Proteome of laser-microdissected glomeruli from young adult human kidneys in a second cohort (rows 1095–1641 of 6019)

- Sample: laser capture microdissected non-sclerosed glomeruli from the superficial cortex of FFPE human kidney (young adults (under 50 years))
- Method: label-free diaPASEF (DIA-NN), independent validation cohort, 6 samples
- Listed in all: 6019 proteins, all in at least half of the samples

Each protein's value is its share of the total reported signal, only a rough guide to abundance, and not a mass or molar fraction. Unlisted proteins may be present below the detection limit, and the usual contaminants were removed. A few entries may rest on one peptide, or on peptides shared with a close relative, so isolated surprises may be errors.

- COX7A2 — 170 ppm
- PDCD10 — 170 ppm
- PRKCSH — 170 ppm
- CCAR2 — 170 ppm
- ECI1 — 170 ppm
- MYOF — 170 ppm
- SORD — 170 ppm
- MPST — 170 ppm
- PNP — 170 ppm
- TNPO1 — 170 ppm
- PSMB1 — 170 ppm
- PBLD — 170 ppm
- ECHDC2 — 170 ppm
- RPN2 — 170 ppm
- HYOU1 — 170 ppm
- NDUFA9 — 170 ppm
- BRK1 — 170 ppm
- DYNC1LI2 — 160 ppm
- MYL6B — 160 ppm
- NT5C — 160 ppm
- SFXN2 — 160 ppm
- EPS8L2 — 160 ppm
- RASIP1 — 160 ppm
- CHMP2A — 160 ppm
- CAVIN2 — 160 ppm
- AP3B1 — 160 ppm
- ESYT2 — 160 ppm
- PSMD11 — 160 ppm
- FABP3 — 160 ppm
- NME3 — 160 ppm
- PRAF2 — 160 ppm
- IFITM3 — 160 ppm
- PRTN3 — 160 ppm
- HSD17B10 — 160 ppm
- SLC35A4 — 160 ppm
- DAB2 — 160 ppm
- DPYSL4 — 160 ppm
- SLC5A2 — 160 ppm
- RBP4 — 160 ppm
- KANK2 — 160 ppm
- GPHN — 160 ppm
- CFHR5 — 160 ppm
- SOD3 — 160 ppm
- PSMD9 — 160 ppm
- CD99 — 160 ppm
- GK2 — 160 ppm
- YBX3 — 160 ppm
- EIF1AY — 160 ppm
- COL12A1 — 160 ppm
- MTARC2 — 160 ppm
- AKR1C3 — 160 ppm
- C8A — 160 ppm
- UBE2L3 — 160 ppm
- CAMK2D — 160 ppm
- SMAD3 — 160 ppm
- HINT2 — 160 ppm
- RBM39 — 160 ppm
- PGRMC2 — 160 ppm
- MPRIP — 160 ppm
- EIPR1 — 160 ppm
- PPP2R2A — 160 ppm
- FTCD — 160 ppm
- PRMT1 — 160 ppm
- CTSZ — 160 ppm
- MFAP2 — 160 ppm
- SEC11A — 160 ppm
- COPS2 — 160 ppm
- BUB3 — 160 ppm
- LLGL2 — 160 ppm
- APMAP — 160 ppm
- DYNLL1 — 160 ppm
- TST — 160 ppm
- NUTF2 — 160 ppm
- GOLIM4 — 160 ppm
- UQCRH — 160 ppm
- UBE2V2 — 160 ppm
- SLK — 160 ppm
- GCA — 160 ppm
- ANK1 — 160 ppm
- IMMT — 150 ppm
- SDHA — 150 ppm
- EIF3F — 150 ppm
- PDCD6 — 150 ppm
- PACS1 — 150 ppm
- PSMB8 — 150 ppm
- SRSF10 — 150 ppm
- NCK2 — 150 ppm
- PARD6G — 150 ppm
- GMDS — 150 ppm
- SH3GLB1 — 150 ppm
- IGLV1-47 — 150 ppm
- CD47 — 150 ppm
- RPL24 — 150 ppm
- ALDH1A2 — 150 ppm
- EIF6 — 150 ppm
- SNRPE — 150 ppm
- LRPPRC — 150 ppm
- ADPRS — 150 ppm
- PPFIBP1 — 150 ppm
- HGS — 150 ppm
- SERPIND1 — 150 ppm
- FARSB — 150 ppm
- SNX3 — 150 ppm
- FIS1 — 150 ppm
- EIF3L — 150 ppm
- CSPG4 — 150 ppm
- ENDOD1 — 150 ppm
- NDUFB10 — 150 ppm
- HDAC1 — 150 ppm
- NAPRT — 150 ppm
- HSPB8 — 150 ppm
- ACSL1 — 150 ppm
- LSM3 — 150 ppm
- FYN — 150 ppm
- ATP6V1H — 150 ppm
- ARHGEF7 — 150 ppm
- ABAT — 150 ppm
- EIF4H — 150 ppm
- PAPLN — 150 ppm
- SUN2 — 150 ppm
- BST2 — 150 ppm
- NMT1 — 150 ppm
- TMX4 — 150 ppm
- RHOG — 150 ppm
- EIF3K — 150 ppm
- ADK — 150 ppm
- SCRN1 — 150 ppm
- NUDT21 — 150 ppm
- SF3B1 — 150 ppm
- ACOT1 — 150 ppm
- EIF3J — 150 ppm
- BST1 — 150 ppm
- CMPK2 — 150 ppm
- ROCK2 — 150 ppm
- NDUFS2 — 150 ppm
- GNAI1 — 140 ppm
- MAP2K1 — 140 ppm
- LARS1 — 140 ppm
- PALM2AKAP2 — 140 ppm
- WASL — 140 ppm
- SPTB — 140 ppm
- PDCD4 — 140 ppm
- RPS10 — 140 ppm
- GET3 — 140 ppm
- EIF5 — 140 ppm
- HIP1 — 140 ppm
- FHL3 — 140 ppm
- MACF1 — 140 ppm
- MAP2 — 140 ppm
- RPL35A — 140 ppm
- SRRM2 — 140 ppm
- PTK2 — 140 ppm
- IGKV4-1 — 140 ppm
- SNX9 — 140 ppm
- KANK3 — 140 ppm
- HPCAL1 — 140 ppm
- NDUFA4 — 140 ppm
- DDRGK1 — 140 ppm
- NUMB — 140 ppm
- PRPF19 — 140 ppm
- PDGFRB — 140 ppm
- SEC23A — 140 ppm
- CMC1 — 140 ppm
- PCCB — 140 ppm
- TANC1 — 140 ppm
- RPL23A — 140 ppm
- CSE1L — 140 ppm
- G6PD — 140 ppm
- SAMHD1 — 140 ppm
- ACTR1A — 140 ppm
- CZIB — 140 ppm
- ATP6V1E1 — 140 ppm
- APOL1 — 140 ppm
- IGHA2 — 140 ppm
- RPL35 — 140 ppm
- EML1 — 140 ppm
- TSTD1 — 140 ppm
- WASHC5 — 140 ppm
- HSD17B8 — 140 ppm
- SF3B3 — 140 ppm
- EIF3I — 140 ppm
- RPS12 — 140 ppm
- PC — 140 ppm
- RARS1 — 140 ppm
- SKP1 — 140 ppm
- LZIC — 140 ppm
- DDB1 — 140 ppm
- NECAP2 — 140 ppm
- AK2 — 140 ppm
- SYNPO2 — 140 ppm
- C1orf198 — 140 ppm
- ALDH3B1 — 140 ppm
- SNX12 — 140 ppm
- DPP4 — 140 ppm
- TOR1AIP1 — 140 ppm
- HDHD2 — 140 ppm
- ERLIN2 — 140 ppm
- F11R — 140 ppm
- BGN — 140 ppm
- NUP93 — 140 ppm
- PXN — 140 ppm
- MYG1 — 130 ppm
- SFXN1 — 130 ppm
- JUP — 130 ppm
- AP1B1 — 130 ppm
- FCGRT — 130 ppm
- GMPS — 130 ppm
- MAOB — 130 ppm
- RUVBL2 — 130 ppm
- EEA1 — 130 ppm
- PLIN3 — 130 ppm
- TMED9 — 130 ppm
- STT3B — 130 ppm
- CDC37 — 130 ppm
- OCIAD1 — 130 ppm
- PABPN1 — 130 ppm
- FLT1 — 130 ppm
- EHD2 — 130 ppm
- RUVBL1 — 130 ppm
- ALDOC — 130 ppm
- DHRS4 — 130 ppm
- GFPT1 — 130 ppm
- STX4 — 130 ppm
- MYO6 — 130 ppm
- PAK1 — 130 ppm
- GAA — 130 ppm
- ATP5ME — 130 ppm
- IGHV3-7 — 130 ppm
- GGT5 — 130 ppm
- TGFBR3 — 130 ppm
- DIABLO — 130 ppm
- RECQL — 130 ppm
- NEDD8 — 130 ppm
- QKI — 130 ppm
- PSMD1 — 130 ppm
- RPL26 — 130 ppm
- UBXN1 — 130 ppm
- RPL15 — 130 ppm
- DR1 — 130 ppm
- FKBP9 — 130 ppm
- FARP1 — 130 ppm
- CAB39 — 130 ppm
- CD74 — 130 ppm
- RPS21 — 130 ppm
- VAPB — 130 ppm
- CCT7 — 130 ppm
- TPD52 — 130 ppm
- UGGT1 — 130 ppm
- PDXK — 130 ppm
- LTA4H — 130 ppm
- CYB5B — 130 ppm
- NARS1 — 130 ppm
- DHX15 — 130 ppm
- SERPINF1 — 130 ppm
- STING1 — 130 ppm
- OAS3 — 130 ppm
- SAMM50 — 130 ppm
- SCP2 — 130 ppm
- CTBP1 — 130 ppm
- SEC22B — 130 ppm
- DAAM2 — 130 ppm
- RPS3A — 130 ppm
- GBE1 — 130 ppm
- CNP — 130 ppm
- EPB42 — 130 ppm
- WDR13 — 130 ppm
- LMAN2 — 130 ppm
- TBCB — 130 ppm
- CHP1 — 130 ppm
- PPT1 — 130 ppm
- CYC1 — 130 ppm
- FAM120A — 130 ppm
- PSAT1 — 130 ppm
- TYMP — 130 ppm
- NEDD4L — 130 ppm
- EFHD2 — 130 ppm
- COX6B1 — 130 ppm
- ADIPOQ — 130 ppm
- THEM6 — 130 ppm
- UPF1 — 130 ppm
- PPME1 — 130 ppm
- PTPN23 — 130 ppm
- DNAJA1 — 130 ppm
- FAM98B — 130 ppm
- KTN1 — 130 ppm
- TWF2 — 130 ppm
- IGKV3D-20 — 120 ppm
- LGALS3 — 120 ppm
- AARS1 — 120 ppm
- MTCH2 — 120 ppm
- C1QBP — 120 ppm
- MFGE8 — 120 ppm
- AFG3L2 — 120 ppm
- SNRPF — 120 ppm
- ENOPH1 — 120 ppm
- UMOD — 120 ppm
- RPS5 — 120 ppm
- VPS26B — 120 ppm
- CRKL — 120 ppm
- GMFB — 120 ppm
- NDUFS4 — 120 ppm
- PFDN1 — 120 ppm
- HDGFL3 — 120 ppm
- CHCHD3 — 120 ppm
- ARHGEF17 — 120 ppm
- FBL — 120 ppm
- UBE2M — 120 ppm
- SNCA — 120 ppm
- RPL28 — 120 ppm
- OXCT1 — 120 ppm
- PLCD1 — 120 ppm
- CUBN — 120 ppm
- TPT1 — 120 ppm
- SNX17 — 120 ppm
- EPHX2 — 120 ppm
- RPL21 — 120 ppm
- TMX3 — 120 ppm
- ARGLU1 — 120 ppm
- EIF3B — 120 ppm
- PRKG1 — 120 ppm
- RPL9 — 120 ppm
- LIMCH1 — 120 ppm
- PSMA3 — 120 ppm
- DYNC1I2 — 120 ppm
- GGT1 — 120 ppm
- MPDZ — 120 ppm
- SPTA1 — 120 ppm
- SSRP1 — 120 ppm
- MAP1S — 120 ppm
- PITHD1 — 120 ppm
- SORBS1 — 120 ppm
- AFAP1L2 — 120 ppm
- CSNK2A1 — 120 ppm
- F2 — 120 ppm
- TARS1 — 120 ppm
- MYCT1 — 120 ppm
- ALDH3A2 — 120 ppm
- HNRNPF — 120 ppm
- PTGR1 — 120 ppm
- LIN7C — 120 ppm
- WIPF3 — 120 ppm
- CFHR1 — 120 ppm
- G3BP1 — 120 ppm
- ARL8B — 120 ppm
- TXN — 120 ppm
- LAMA2 — 120 ppm
- ADO — 120 ppm
- PCYT2 — 120 ppm
- VPS4A — 120 ppm
- DAD1 — 120 ppm
- GNL1 — 120 ppm
- TAPBP — 120 ppm
- MNDA — 120 ppm
- RPL23 — 120 ppm
- HPRT1 — 120 ppm
- RAP1A — 120 ppm
- WDFY1 — 120 ppm
- HNRNPA0 — 120 ppm
- EIF3D — 120 ppm
- PSMC6 — 120 ppm
- SH3GL1 — 120 ppm
- LBP — 120 ppm
- PTBP3 — 120 ppm
- S100A4 — 120 ppm
- FERMT3 — 120 ppm
- EGLN3 — 120 ppm
- PCK1 — 120 ppm
- C7 — 120 ppm
- ATP2A2 — 120 ppm
- ACAA1 — 120 ppm
- ASL — 120 ppm
- TWF1 — 120 ppm
- TRIM21 — 120 ppm
- SNTA1 — 120 ppm
- EIF1 — 120 ppm
- GMFG — 120 ppm
- RFTN1 — 120 ppm
- UQCRB — 110 ppm
- TAX1BP3 — 110 ppm
- SRSF6 — 110 ppm
- UNC45A — 110 ppm
- CD59 — 110 ppm
- EIF2S1 — 110 ppm
- ARHGEF16 — 110 ppm
- IBA57 — 110 ppm
- PHACTR4 — 110 ppm
- DGLUCY — 110 ppm
- GNB2 — 110 ppm
- ILVBL — 110 ppm
- NHLRC2 — 110 ppm
- IGLV3-9 — 110 ppm
- CAPG — 110 ppm
- INHBC — 110 ppm
- MRGPRF — 110 ppm
- HACD3 — 110 ppm
- NTN4 — 110 ppm
- MARS1 — 110 ppm
- SDC4 — 110 ppm
- FAM151A — 110 ppm
- SCRN2 — 110 ppm
- EIF4A3 — 110 ppm
- BPGM — 110 ppm
- SUN1 — 110 ppm
- PTGDS — 110 ppm
- PRDX4 — 110 ppm
- CCT5 — 110 ppm
- ALDH1B1 — 110 ppm
- RASSF8 — 110 ppm
- PRKAR1A — 110 ppm
- NPR1 — 110 ppm
- RHOC — 110 ppm
- VDAC1 — 110 ppm
- PKLR — 110 ppm
- CDC42EP1 — 110 ppm
- PARP1 — 110 ppm
- THSD7A — 110 ppm
- SRGAP2 — 110 ppm
- RBM8A — 110 ppm
- NAP1L1 — 110 ppm
- EXOC4 — 110 ppm
- PTGES3 — 110 ppm
- ELMO2 — 110 ppm
- WDR91 — 110 ppm
- PYM1 — 110 ppm
- SEPTIN5 — 110 ppm
- C11orf68 — 110 ppm
- EPN1 — 110 ppm
- MACROH2A2 — 110 ppm
- PLA2R1 — 110 ppm
- PTPRA — 110 ppm
- NPLOC4 — 110 ppm
- GATD3B — 110 ppm
- PDIA5 — 110 ppm
- PML — 110 ppm
- ITIH1 — 110 ppm
- ESAM — 110 ppm
- ZC3HAV1 — 110 ppm
- ADAM10 — 110 ppm
- EPS15 — 110 ppm
- C6 — 110 ppm
- UBTF — 110 ppm
- LRP1 — 110 ppm
- GLYAT — 110 ppm
- NANS — 110 ppm
- DYNC1LI1 — 110 ppm
- AZU1 — 110 ppm
- LRRC57 — 110 ppm
- GSTM2 — 110 ppm
- ANXA3 — 110 ppm
- PTER — 110 ppm
- KGD4 — 110 ppm
- SERBP1 — 110 ppm
- GBP1 — 110 ppm
- CISD2 — 110 ppm
- SNU13 — 110 ppm
- APOL2 — 110 ppm
- RHOT2 — 110 ppm
- ANKS1A — 110 ppm
- TFG — 110 ppm
- RRAS2 — 110 ppm
- SRSF2 — 110 ppm
- CAP2 — 110 ppm
- GAPVD1 — 110 ppm
- PPP1CC — 110 ppm
- GGACT — 110 ppm
- CCDC6 — 110 ppm
- NDUFS8 — 110 ppm
- JAK1 — 110 ppm
- CDKN1C — 110 ppm
- IGSF8 — 110 ppm
- H1-3 — 110 ppm
- PDAP1 — 110 ppm
- GSDMD — 110 ppm
- AP3D1 — 110 ppm
- PFDN2 — 110 ppm
- FKBP3 — 110 ppm
- WIPF2 — 110 ppm
- PTRHD1 — 110 ppm
- HPD — 110 ppm
- PPP3CA — 110 ppm
- CASKIN2 — 110 ppm
- DUT — 110 ppm
- RPS2 — 110 ppm
- MOB1B — 110 ppm
- CDS2 — 110 ppm
- TMX1 — 110 ppm
- LTC4S — 110 ppm
- ISOC1 — 110 ppm
- CRIM1 — 100 ppm
- APOD — 100 ppm
- FECH — 100 ppm
- H3-3A — 100 ppm
- MT-ATP6 — 100 ppm
- AAK1 — 100 ppm
- CLINT1 — 100 ppm
- CCDC22 — 100 ppm
- HUWE1 — 100 ppm
- NDUFA6 — 100 ppm
- PPA1 — 100 ppm
- SMU1 — 100 ppm
- ZNF207 — 100 ppm
- CTNNB1 — 100 ppm
- SLC3A2 — 100 ppm
- HLA-DPA1 — 100 ppm
- COTL1 — 100 ppm
- CTSA — 100 ppm
- NDUFA2 — 100 ppm
- CORO7 — 100 ppm
- GHDC — 100 ppm
- NPR3 — 100 ppm
- CLIC2 — 100 ppm
- GIT1 — 100 ppm
- NPM1 — 100 ppm
- GPS1 — 100 ppm
- DUSP23 — 100 ppm
- CASK — 100 ppm
- TSN — 100 ppm
- PLPBP — 100 ppm
- SYNE1 — 100 ppm
- PSMD3 — 100 ppm
- SEC16A — 100 ppm
- SNX18 — 100 ppm
- SRPRB — 100 ppm
- NOP58 — 100 ppm
- SCFD1 — 100 ppm
- GATD1 — 100 ppm
- RERG — 100 ppm
- TM9SF4 — 100 ppm
- VPS33A — 100 ppm
- DRG2 — 100 ppm
- MDP1 — 100 ppm
- IARS2 — 100 ppm
- MAP1LC3B2 — 100 ppm
- MMAB — 100 ppm
- PACSIN2 — 100 ppm
- ABCF1 — 100 ppm
- DLG1 — 100 ppm
- UBE2D3 — 100 ppm
- MYH11 — 100 ppm
- CD46 — 100 ppm
- CORO1C — 100 ppm
- IGLV3-10 — 100 ppm
- CYB5R2 — 100 ppm
- ADSL — 100 ppm
- PMM2 — 100 ppm
- ISG15 — 100 ppm
- ADH1B — 100 ppm